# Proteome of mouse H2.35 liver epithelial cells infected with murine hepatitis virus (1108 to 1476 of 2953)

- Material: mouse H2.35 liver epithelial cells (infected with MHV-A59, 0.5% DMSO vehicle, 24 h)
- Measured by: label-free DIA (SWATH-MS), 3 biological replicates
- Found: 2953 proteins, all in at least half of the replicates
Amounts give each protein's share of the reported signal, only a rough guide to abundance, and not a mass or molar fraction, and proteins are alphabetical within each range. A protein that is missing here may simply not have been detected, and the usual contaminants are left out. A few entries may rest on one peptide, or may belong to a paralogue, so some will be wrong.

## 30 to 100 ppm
gene_name	accession	name
Acsl4	Q9QUJ7	Long-chain-fatty-acid--CoA ligase 4
Actl6a	Q9Z2N8	Actin-like protein 6A
Actn4	P57780	Alpha-actinin-4
Actr10	Q9QZB7	Actin-related protein 10
Actr1b	Q8R5C5	Beta-centractin
Actr3b	Q641P0	Actin-related protein 3B
Adam10	O35598	Disintegrin and metalloproteinase domain-containing protein 10
Ado	Q6PDY2	2-aminoethanethiol dioxygenase
Akap8	Q9DBR0	A-kinase anchor protein 8
Akr1b7	P21300	Aldo-keto reductase family 1 member B7
Akr1c14	Q91WT7	3-alpha-hydroxysteroid dehydrogenase type 1
Anxa11	P97384	Annexin A11
Ap3d1	O54774	AP-3 complex subunit delta-1
Apoo	Q9DCZ4	MICOS complex subunit Mic26
Atg3	Q9CPX6	Ubiquitin-like-conjugating enzyme ATG3
Atp5mk	Q78IK2	ATP synthase F(0) complex subunit k, mitochondrial
Atp5pd	Q9DCX2	ATP synthase peripheral stalk subunit d, mitochondrial
Atp6v1e1	P50518	V-type proton ATPase subunit E 1
Bccip	Q9CWI3	BRCA2 and CDKN1A-interacting protein
Brd7	O88665	Bromodomain-containing protein 7
Ca13	Q9D6N1	Carbonic anhydrase 13
Cactin	Q9CS00	Splicing factor Cactin
Calu	Q6XLQ8	Calumenin
Capza2	P47754	F-actin-capping protein subunit alpha-2
Casp7	P97864	Caspase-7
Ccdc22	Q9JIG7	Coiled-coil domain-containing protein 22
Cdk9	Q99J95	Cyclin-dependent kinase 9
Cert1	Q9EQG9	Ceramide transfer protein
Chaf1a	Q9QWF0	Chromatin assembly factor 1 subunit A
Cnn3	Q9DAW9	Calponin-3
Cnot9	Q9JKY0	CCR4-NOT transcription complex subunit 9
Coasy	Q9DBL7	Bifunctional coenzyme A synthase
Colgalt1	Q8K297	Procollagen galactosyltransferase 1
Comt	O88587	Catechol O-methyltransferase
Cox15	Q8BJ03	Heme A synthase COX15
Cpne3	Q8BT60	Copine-3
Cpsf7	Q8BTV2	Cleavage and polyadenylation specificity factor subunit 7
Cpt2	P52825	Carnitine O-palmitoyltransferase 2, mitochondrial
Cstf3	Q99LI7	Cleavage stimulation factor subunit 3
Cul1	Q9WTX6	Cullin-1
Cul2	Q9D4H8	Cullin-2
Cwc15	Q9JHS9	Spliceosome-associated protein CWC15 homolog
Dcakd	Q8BHC4	Dephospho-CoA kinase domain-containing protein
Ddx46	Q569Z5	Probable ATP-dependent RNA helicase DDX46
Ddx52	Q8K301	Probable ATP-dependent RNA helicase DDX52
Dhx29	Q6PGC1	ATP-dependent RNA helicase DHX29
Dimt1	Q9D0D4	Dimethyladenosine transferase
Dnajc3	Q91YW3	DnaJ homolog subfamily C member 3
Ece1	Q4PZA2	Endothelin-converting enzyme 1
Eif1	P48024	Eukaryotic translation initiation factor 1
Elp1	Q7TT37	Elongator complex protein 1
Exosc1	Q9DAA6	Exosome complex component CSL4
Exosc4	Q921I9	Exosome complex component RRP41
Faf2	Q3TDN2	FAS-associated factor 2
Fastkd2	Q922E6	FAST kinase domain-containing protein 2, mitochondrial
Fermt2	Q8CIB5	Fermitin family homolog 2
Fhod1	Q6P9Q4	FH1/FH2 domain-containing protein 1
Fkbp8	O35465	Peptidyl-prolyl cis-trans isomerase FKBP8
Fnta	Q61239	Protein farnesyltransferase/geranylgeranyltransferase type-1 subunit alpha
Frg1	P97376	Protein FRG1
Fxn	O35943	Frataxin, mitochondrial
Fxr2	Q6P5B5	Fragile X mental retardation, autosomal homolog 2
Gatd3	Q9D172	Glutamine amidotransferase-like class 1 domain-containing protein 3, mitochondrial
Gcsh	Q91WK5	Glycine cleavage system H protein, mitochondrial
Gm2a	Q60648	Ganglioside GM2 activator
Gmds	Q8K0C9	GDP-mannose 4,6 dehydratase
Gnl3	Q8CI11	Guanine nucleotide-binding protein-like 3
Gtf2f1	Q3THK3	General transcription factor IIF subunit 1
Gusb	P12265	Beta-glucuronidase
H2ax	P27661	Histone H2AX
Hacd3	Q8K2C9	Very-long-chain (3R)-3-hydroxyacyl-CoA dehydratase 3
Heatr3	Q8BQM4	HEAT repeat-containing protein 3
Hexa	P29416	Beta-hexosaminidase subunit alpha
Hgh1	Q8C3I8	Protein HGH1 homolog
Hirip3	Q8BLH7	HIRA-interacting protein 3
Hmgcl	P38060	Hydroxymethylglutaryl-CoA lyase, mitochondrial
Hmgn5	Q9JL35	High mobility group nucleosome-binding domain-containing protein 5
Hspa2	P17156	Heat shock-related 70 kDa protein 2
Igf2r	Q07113	Cation-independent mannose-6-phosphate receptor
Kif11	Q6P9P6	Kinesin-like protein KIF11
Lrpap1	P55302	Alpha-2-macroglobulin receptor-associated protein
Lrrfip1	Q3UZ39	Leucine-rich repeat flightless-interacting protein 1
Lsg1	Q3UM18	Large subunit GTPase 1 homolog
Lsm7	Q9CQQ8	U6 snRNA-associated Sm-like protein LSm7
Lyar	Q08288	Cell growth-regulating nucleolar protein
Lyrm4	Q8K215	LYR motif-containing protein 4
Mad1l1	Q9WTX8	Mitotic spindle assembly checkpoint protein MAD1
Mcat	Q8R3F5	Malonyl-CoA-acyl carrier protein transacylase, mitochondrial
Mdh1	P14152	Malate dehydrogenase, cytoplasmic
Mrpl18	Q9CQL5	Large ribosomal subunit protein uL18m
Mrpl24	Q9CQ06	Large ribosomal subunit protein uL24m
Mrpl27	Q99N92	Large ribosomal subunit protein bL27m
Mrpl38	Q8K2M0	Large ribosomal subunit protein mL38
Mrpl41	Q9CQN7	Large ribosomal subunit protein mL41
Mrpl44	Q9CY73	Large ribosomal subunit protein mL44
Mrpl45	Q9D0Q7	Large ribosomal subunit protein mL45
Mrpl50	Q8VDT9	Large ribosomal subunit protein mL50
Mrps25	Q9D125	Small ribosomal subunit protein mS25
Mrps6	P58064	Small ribosomal subunit protein bS6m
Myo1d	Q5SYD0	Unconventional myosin-Id
Ndufa5	Q9CPP6	NADH dehydrogenase [ubiquinone] 1 alpha subcomplex subunit 5
Ndufb7	Q9CR61	NADH dehydrogenase [ubiquinone] 1 beta subcomplex subunit 7
Ndufs8	Q8K3J1	NADH dehydrogenase [ubiquinone] iron-sulfur protein 8, mitochondrial
Nfkb1	P25799	Nuclear factor NF-kappa-B p105 subunit
Nup35	Q8R4R6	Nucleoporin NUP35
Nup43	P59235	Nucleoporin Nup43
Nvl	Q9DBY8	Nuclear valosin-containing protein-like
Nxf1	Q99JX7	Nuclear RNA export factor 1
Ogdh	Q60597	2-oxoglutarate dehydrogenase complex component E1
Osbp	Q3B7Z2	Oxysterol-binding protein 1
Otub1	Q7TQI3	Ubiquitin thioesterase OTUB1
Oxsr1	Q6P9R2	Serine/threonine-protein kinase OSR1
Paf1	Q8K2T8	RNA polymerase II-associated factor 1 homolog
Pawr	Q925B0	PRKC apoptosis WT1 regulator protein
Pdcl3	Q8BVF2	Phosducin-like protein 3
Pef1	Q8BFY6	Peflin
Pfdn5	Q9WU28	Prefoldin subunit 5
Pih1d1	Q9CQJ2	PIH1 domain-containing protein 1
Pip4k2c	Q91XU3	Phosphatidylinositol 5-phosphate 4-kinase type-2 gamma
Plod3	Q9R0E1	Multifunctional procollagen lysine hydroxylase and glycosyltransferase LH3
Pmpca	Q9DC61	Mitochondrial-processing peptidase subunit alpha
Pnpt1	Q8K1R3	Polyribonucleotide nucleotidyltransferase 1, mitochondrial
Ppfibp1	Q8C8U0	Liprin-beta-1
Ppp2ca	P63330	Serine/threonine-protein phosphatase 2A catalytic subunit alpha isoform
Prkag1	O54950	5'-AMP-activated protein kinase subunit gamma-1
Prune1	Q8BIW1	Exopolyphosphatase PRUNE1
Psmg3	Q9CZH3	Proteasome assembly chaperone 3
Ptges2	Q8BWM0	Prostaglandin E synthase 2
Ptgfrn	Q9WV91	Prostaglandin F2 receptor negative regulator
Pus7	Q91VU7	Pseudouridylate synthase 7 homolog
Q3U6N9	Q3U6N9	UPF0488 protein C8orf33 homolog
Qki	Q9QYS9	KH domain-containing RNA-binding protein QKI
Rab8b	P61028	Ras-related protein Rab-8B
Rabgap1	A2AWA9	Rab GTPase-activating protein 1
Rabif	Q91X96	Guanine nucleotide exchange factor MSS4
Rbm15	Q0VBL3	RNA-binding protein 15
Rbm22	Q8BHS3	Pre-mRNA-splicing factor RBM22
Rbm39	Q8VH51	RNA-binding protein 39
Rexo2	Q9D8S4	Oligoribonuclease, mitochondrial
Rtf1	A2AQ19	RNA polymerase-associated protein RTF1 homolog
Samhd1	Q60710	Deoxynucleoside triphosphate triphosphohydrolase SAMHD1
Sardh	Q99LB7	Sarcosine dehydrogenase, mitochondrial
Scrn2	Q8VCA8	Secernin-2
Sdf2l1	Q9ESP1	Stromal cell-derived factor 2-like protein 1
Sec24b	Q80ZX0	Sec24-related gene family, member B (S. cerevisiae)
Sec24d	Q6NXL1	Sec24-related gene family, member D (S. cerevisiae)
Sf3b4	Q8QZY9	Splicing factor 3B subunit 4
Shc1	P98083	SHC-transforming protein 1
Spats2	Q8K1N4	Spermatogenesis-associated serine-rich protein 2
Sptlc1	O35704	Serine palmitoyltransferase 1
Srprb	P47758	Signal recognition particle receptor subunit beta
Stam2	O88811	Signal transducing adapter molecule 2
Stat6	P52633	Signal transducer and transcription activator 6
Stbd1	Q8C7E7	Starch-binding domain-containing protein 1
Stoml2	Q99JB2	Stomatin-like protein 2, mitochondrial
Stxbp1	O08599	Syntaxin-binding protein 1
Stxbp3	Q60770	Syntaxin-binding protein 3
Sult1c2	Q9D939	Sulfotransferase 1C2
Syap1	Q9D5V6	Synapse-associated protein 1
Sympk	Q80X82	Symplekin
Thoc1	Q8R3N6	THO complex subunit 1
Thoc2	B1AZI6	THO complex subunit 2
Tmed10	Q9D1D4	Transmembrane emp24 domain-containing protein 10
Tmem14c	Q9CQN6	Transmembrane protein 14C
Top2b	Q64511	DNA topoisomerase 2-beta
Tor1aip2	Q8BYU6	Torsin-1A-interacting protein 2
Ube2o	Q6ZPJ3	(E3-independent) E2 ubiquitin-conjugating enzyme UBE2O
Ubqln4	Q99NB8	Ubiquilin-4
Unc119b	Q8C4B4	Protein unc-119 homolog B
Urod	P70697	Uroporphyrinogen decarboxylase
Utp14a	Q640M1	U3 small nucleolar RNA-associated protein 14 homolog A
Utp4	Q8R2N2	U3 small nucleolar RNA-associated protein 4 homolog
Utrn	E9Q6R7	Utrophin
Vamp7	P70280	Vesicle-associated membrane protein 7
Wasf2	Q8BH43	Actin-binding protein WASF2
Wasl	Q91YD9	Actin nucleation-promoting factor WASL
Wdr12	Q9JJA4	Ribosome biogenesis protein WDR12
Wdr18	Q4VBE8	WD repeat-containing protein 18
Wdr82	Q8BFQ4	WD repeat-containing protein 82
Wrnip1	Q91XU0	ATPase WRNIP1
Xpnpep3	B7ZMP1	Xaa-Pro aminopeptidase 3
Yipf4	Q8C407	Protein YIPF4
Zc3h11a	Q6NZF1	Zinc finger CCCH domain-containing protein 11A
Zfr	O88532	Zinc finger RNA-binding protein
Znf622	Q91VY9	Cytoplasmic 60S subunit biogenesis factor ZNF622
Znf706	Q9D115	Zinc finger protein 706

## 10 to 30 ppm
symbol	accession	name
Aak1	Q3UHJ0	AP2-associated protein kinase 1
Abcb7	Q61102	Iron-sulfur clusters transporter ABCB7, mitochondrial
Abcd3	P55096	ATP-binding cassette sub-family D member 3
Adprh	P54923	ADP-ribosylhydrolase ARH1
Afg3l1	Q920A7	Mitochondrial inner membrane m-AAA protease component AFG3L1
Afg3l2	Q8JZQ2	Mitochondrial inner membrane m-AAA protease component AFG3L2
Ago2	Q8CJG0	Protein argonaute-2
Ak1	Q9R0Y5	Adenylate kinase isoenzyme 1
Akr1b8	P45377	Aldose reductase-related protein 2
Aldh4a1	Q8CHT0	Delta-1-pyrroline-5-carboxylate dehydrogenase, mitochondrial
Atp6v1d	P57746	V-type proton ATPase subunit D
Bcl2l13	P59017	Bcl-2-like protein 13
Bles03	Q8VD62	UPF0696 protein C11orf68 homolog
Brox	Q8K2Q7	BRO1 domain-containing protein BROX
Cbfb	Q08024	Core-binding factor subunit beta
Ccdc47	Q9D024	PAT complex subunit CCDC47
Cd151	O35566	CD151 antigen
Cd2bp2	Q9CWK3	CD2 antigen cytoplasmic tail-binding protein 2
Cdc40	Q9DC48	Pre-mRNA-processing factor 17
Cdk6	Q64261	Cyclin-dependent kinase 6
Cenpv	Q9CXS4	Centromere protein V
Cfap20	Q8BTU1	Cilia- and flagella-associated protein 20
Cggbp1	Q8BHG9	CGG triplet repeat-binding protein 1
Chaf1b	Q9D0N7	Chromatin assembly factor 1 subunit B
Chmp5	Q9D7S9	Charged multivesicular body protein 5
Ciapin1	Q8WTY4	Anamorsin
Cmss1	Q9CZT6	Protein CMSS1
Cnn2	Q08093	Calponin-2
Copz1	P61924	Coatomer subunit zeta-1
Cpsf2	O35218	Cleavage and polyadenylation specificity factor subunit 2
Crnkl1	P63154	Crooked neck-like protein 1
Csnk2a2	O54833	Casein kinase II subunit alpha'
Ctr9	Q62018	RNA polymerase-associated protein CTR9 homolog
Cyb5r1	Q9DB73	NADH-cytochrome b5 reductase 1
Dck	P43346	Deoxycytidine kinase
Dctn4	Q8CBY8	Dynactin subunit 4
Ddah1	Q9CWS0	N(G),N(G)-dimethylarginine dimethylaminohydrolase 1
Ddi2	A2ADY9	Protein DDI1 homolog 2
Ddx10	Q80Y44	Probable ATP-dependent RNA helicase DDX10
Ddx19a	Q61655	ATP-dependent RNA helicase DDX19A
Ddx54	Q8K4L0	ATP-dependent RNA helicase DDX54
Dhx36	Q8VHK9	ATP-dependent DNA/RNA helicase DHX36
Dnaaf10	Q8BGF3	Dynein axonemal assembly factor 10
Ebna1bp2	Q9D903	Probable rRNA-processing protein EBP2
Ech1	O35459	Delta(3,5)-Delta(2,4)-dienoyl-CoA isomerase, mitochondrial
Ecpas	Q6PDI5	Proteasome adapter and scaffold protein ECM29
Elp2	Q91WG4	Elongator complex protein 2
Esyt2	Q3TZZ7	Extended synaptotagmin-2
Exosc7	Q9D0M0	Exosome complex exonuclease RRP42
Faf1	P54731	FAS-associated factor 1
Fam136a	Q9CR98	Protein FAM136A
Fcsk	Q7TMC8	L-fucose kinase
Fn3krp	Q8K274	Ketosamine-3-kinase
Gadd45gip1	Q9CR59	Large ribosomal subunit protein mL64
Galnt2	Q6PB93	Polypeptide N-acetylgalactosaminyltransferase 2
Gbf1	Q6DFZ1	Golgi-specific brefeldin A-resistance guanine nucleotide exchange factor 1
Gipc1	Q9Z0G0	PDZ domain-containing protein GIPC1
Gls	D3Z7P3	Glutaminase kidney isoform, mitochondrial
Glul	P15105	Glutamine synthetase
Gmppb	Q8BTZ7	Mannose-1-phosphate guanylyltransferase catalytic subunit beta
Gpkow	Q56A08	G-patch domain and KOW motifs-containing protein
Gtf2b	P62915	Transcription initiation factor IIB
Hdhd2	Q3UGR5	Haloacid dehalogenase-like hydrolase domain-containing protein 2
Heatr5b	Q8C547	HEAT repeat-containing protein 5B
Hnrnpd	Q60668	Heterogeneous nuclear ribonucleoprotein D0
Hspa13	Q8BM72	Heat shock 70 kDa protein 13
Htatsf1	Q8BGC0	17S U2 SnRNP complex component HTATSF1
Igbp1	Q61249	Immunoglobulin-binding protein 1
Ilkap	Q8R0F6	Integrin-linked kinase-associated serine/threonine phosphatase 2C
Jup	Q02257	Junction plakoglobin
Lamtor3	O88653	Ragulator complex protein LAMTOR3
Larp4b	Q6A0A2	La-related protein 4B
Lpcat3	Q91V01	Lysophospholipid acyltransferase 5
Ltn1	Q6A009	E3 ubiquitin-protein ligase listerin
Luzp1	Q8R4U7	Leucine zipper protein 1
Mccc1	Q99MR8	Methylcrotonoyl-CoA carboxylase subunit alpha, mitochondrial
Mcrip1	Q3UGS4	Mapk-regulated corepressor-interacting protein 1
Mcts1	Q9DB27	Malignant T-cell-amplified sequence 1
Mdp1	Q9D967	Magnesium-dependent phosphatase 1
Mepce	Q8K3A9	7SK snRNA methylphosphate capping enzyme
Mien1	Q9CQ86	Migration and invasion enhancer 1
Mpc2	Q9D023	Mitochondrial pyruvate carrier 2
Mpp2	Q9WV34	MAGUK p55 subfamily member 2
Mrpl19	Q9D338	Large ribosomal subunit protein bL19m
Mrpl21	Q9D1N9	Large ribosomal subunit protein bL21m
Mrpl53	Q9D1H8	Large ribosomal subunit protein mL53
Mrps15	Q9DC71	Small ribosomal subunit protein uS15m
Mrps2	Q924T2	Small ribosomal subunit protein uS2m
Mrps26	Q80ZS3	Small ribosomal subunit protein mS26
Mrps28	Q9CY16	Small ribosomal subunit protein bS1m
Mrrf	Q9D6S7	Ribosome-recycling factor, mitochondrial
Mtnd4	P03911	NADH-ubiquinone oxidoreductase chain 4
Mtpn	P62774	Myotrophin
Myg1	Q9JK81	MYG1 exonuclease
Naga	Q9QWR8	Alpha-N-acetylgalactosaminidase
Ndufb1	P0DN34	NADH dehydrogenase [ubiquinone] 1 beta subcomplex subunit 1
Ndufb8	Q9D6J5	NADH dehydrogenase [ubiquinone] 1 beta subcomplex subunit 8, mitochondrial
Ndufc2	Q9CQ54	NADH dehydrogenase [ubiquinone] 1 subunit C2
Ndufs6	P52503	NADH dehydrogenase [ubiquinone] iron-sulfur protein 6, mitochondrial
Nipbl	Q6KCD5	Nipped-B-like protein
Nln	Q91YP2	Neurolysin, mitochondrial
Nol10	Q5RJG1	Nucleolar protein 10
Nol11	Q8BJW5	Nucleolar protein 11
Nol6	Q8R5K4	Nucleolar protein 6
Nrm	Q8VC65	Nurim
Nudt2	P56380	Bis(5'-nucleosyl)-tetraphosphatase [asymmetrical]
Nup37	Q9CWU9	Nucleoporin Nup37
Oxr1	E9Q0A7	Oxidation resistance protein 1
Pdhx	Q8BKZ9	Pyruvate dehydrogenase protein X component, mitochondrial
Pdlim5	Q8CI51	PDZ and LIM domain protein 5
Pdlim7	Q3TJD7	PDZ and LIM domain protein 7
Pex14	Q9R0A0	Peroxisomal membrane protein PEX14
Picalm	Q7M6Y3	Phosphatidylinositol-binding clathrin assembly protein
Plcb3	P51432	1-phosphatidylinositol 4,5-bisphosphate phosphodiesterase beta-3
Pold1	P52431	DNA polymerase delta catalytic subunit
Pon2	Q62086	Serum paraoxonase/arylesterase 2
Ppp1r10	Q80W00	Serine/threonine-protein phosphatase 1 regulatory subunit 10
Ppp4c	P97470	Serine/threonine-protein phosphatase 4 catalytic subunit
Prkci	Q62074	Protein kinase C iota type
Prkra	Q9WTX2	Interferon-inducible double-stranded RNA-dependent protein kinase activator A
Prmt3	Q922H1	Protein arginine N-methyltransferase 3
Prpf38a	Q4FK66	Pre-mRNA-splicing factor 38A
Prps2	Q9CS42	Ribose-phosphate pyrophosphokinase 2
Prrc1	Q3UPH1	Protein PRRC1
Psme2	P97372	Proteasome activator complex subunit 2
Ptpa	P58389	Serine/threonine-protein phosphatase 2A activator
Ptpn1	P35821	Tyrosine-protein phosphatase non-receptor type 1
Ptpn6	P29351	Tyrosine-protein phosphatase non-receptor type 6
Ptrh1	Q8BW00	Probable peptidyl-tRNA hydrolase
Rab8a	P55258	Ras-related protein Rab-8A
Rae1	Q8C570	mRNA export factor
Raver1	Q9CW46	Ribonucleoprotein PTB-binding 1
Rbm27	Q5SFM8	RNA-binding protein 27
Rcn2	Q8BP92	Reticulocalbin-2
Rer1	Q9CQU3	Protein RER1
Rfk	Q8CFV9	Riboflavin kinase
Rif1	Q6PR54	Telomere-associated protein RIF1
Ripk1	Q60855	Receptor-interacting serine/threonine-protein kinase 1
Rpl7l1	Q9D8M4	Large ribosomal subunit protein uL30-like 1
Rpp30	O88796	Ribonuclease P protein subunit p30
Rrm2	P11157	Ribonucleoside-diphosphate reductase subunit M2
Rrp1b	Q91YK2	Ribosomal RNA processing protein 1 homolog B
Rsf1	E9PWW9	Remodeling and spacing factor 1
Rwdd1	Q9CQK7	RWD domain-containing protein 1
Scly	Q9JLI6	Selenocysteine lyase
Serpinb9	O08797	Leukocyte elastase inhibitor
Sh3bgrl3	Q91VW3	SH3 domain-binding glutamic acid-rich-like protein 3
Slc12a7	Q9WVL3	Solute carrier family 12 member 7
Slc12a9	Q99MR3	Solute carrier family 12 member 9
Slc38a2	Q8CFE6	Sodium-coupled neutral amino acid symporter 2
Slc7a5	Q9Z127	Large neutral amino acids transporter small subunit 1
Smyd5	Q3TYX3	Protein-lysine N-trimethyltransferase SMYD5
Snrpc	Q62241	U1 small nuclear ribonucleoprotein C
Snx27	Q3UHD6	Sorting nexin-27
Sod2	P09671	Superoxide dismutase [Mn], mitochondrial
Spryd4	Q91WK1	SPRY domain-containing protein 4
Srpra	Q9DBG7	Signal recognition particle receptor subunit alpha
Stk24	Q99KH8	Serine/threonine-protein kinase 24
Tax1bp3	Q9DBG9	Tax1-binding protein 3
Tbl3	Q8C4J7	Transducin beta-like protein 3
Tfip11	Q9ERA6	Tuftelin-interacting protein 11
Thumpd3	P97770	tRNA (guanine(6)-N(2))-methyltransferase THUMP3
Tmlhe	Q91ZE0	Trimethyllysine dioxygenase, mitochondrial
Tnpo1	Q8BFY9	Transportin-1
Tpp2	Q64514	Tripeptidyl-peptidase 2
Trim47	Q8C0E3	E3 ubiquitin-protein ligase TRIM47
Trir	Q9D735	Telomerase RNA component interacting RNase
Trmt6	Q8CE96	tRNA (adenine(58)-N(1))-methyltransferase non-catalytic subunit TRM6
Tsnax	Q9QZE7	Translin-associated protein X
Ttc1	Q91Z38	Tetratricopeptide repeat protein 1
Ttc27	Q8CD92	Tetratricopeptide repeat protein 27
Tubb2a	Q7TMM9	Tubulin beta-2A chain
Tubg1	P83887	Tubulin gamma-1 chain
Ufl1	Q8CCJ3	E3 UFM1-protein ligase 1
Upf2	A2AT37	Regulator of nonsense transcripts 2
Utp15	Q8C7V3	U3 small nucleolar RNA-associated protein 15 homolog
Utp3	Q9JI13	Something about silencing protein 10
Vnn1	Q9Z0K8	Pantetheinase
Vps51	Q3UVL4	Vacuolar protein sorting-associated protein 51 homolog
Vwa5a	Q99KC8	von Willebrand factor A domain-containing protein 5A
Washc1	Q8VDD8	WASH complex subunit 1
Washc5	Q8C2E7	WASH complex subunit 5
Wdr3	Q8BHB4	WD repeat-containing protein 3